Piwi-like protein (ppw-2), Caenorhabditis elegans

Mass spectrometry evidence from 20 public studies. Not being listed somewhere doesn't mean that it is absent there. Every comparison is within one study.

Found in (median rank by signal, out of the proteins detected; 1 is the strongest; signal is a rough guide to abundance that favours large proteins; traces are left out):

* young adult [#860 of 4900 (3 studies, 470 to 1300)]
* whole animal [#1100 of 4700 (4 studies, 840 to 1600)]
* adult worm [#850 of 1900 (1 study)]
* dauer larva [#1100 of 3100 (1 study)]
* gonad [#1300 of 2500 (1 study)]
* whole organism [#1800 of 4500 (5 studies, 1100 to 2000)]
* whole body [#2000 of 4700 (3 studies, 870 to 2300)]
* larva [#1700 of 3300 (1 study)]

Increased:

* single whole adult Caenorhabditis elegans worms; adult day 10 vs adult day 1: 8.1x (n=10)
* single whole adult Caenorhabditis elegans worms; adult day 10 vs adult day 5: 15x (n=10)
* whole adult C. elegans worms; day 5 vs day 1 of adulthood, wild type: 1.7x (n=4)
* whole 4-day-old adult Caenorhabditis elegans EG1285 unc-47p::GFP GABAergic reporter worms; 200 µg/mL silica nanoparticles vs water mock control: 1.7x (n=6)

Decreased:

* single whole adult Caenorhabditis elegans worms; adult day 5 vs adult day 1: 1.7x (n=11)
* whole daf-2(e1370) mutant Caenorhabditis elegans larvae; L3 larvae (exiting dauer) vs dauer larvae: 3.4x (n=3)
* insoluble protein aggregates from Caenorhabditis elegans; day 6 vs day 0, wild type: 1.8x (n=3)

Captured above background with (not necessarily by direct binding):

* TurboID proximity-labelling pull-downs from adult Caenorhabditis elegans; TurboID::PRG-1 pull-down vs TurboID::PIE-1 3'UTR control: 25x (n=3)
* oligo(dT) pull-downs from young adult wild-type Caenorhabditis elegans worms; UV-crosslinked vs non-crosslinked oligo(dT) capture, wild type: 54x (n=2)
* oligo(dT) pull-downs from young adult vhl-1(ok161) mutant Caenorhabditis elegans worms; UV-crosslinked vs non-crosslinked oligo(dT) capture, vhl-1(ok161) mutant: 21x (n=2)

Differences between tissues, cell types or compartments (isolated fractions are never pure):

* Caenorhabditis elegans; gonad vs intestine, tissue pooled from five worms: quantified only in gonad, 5 worms (n=4)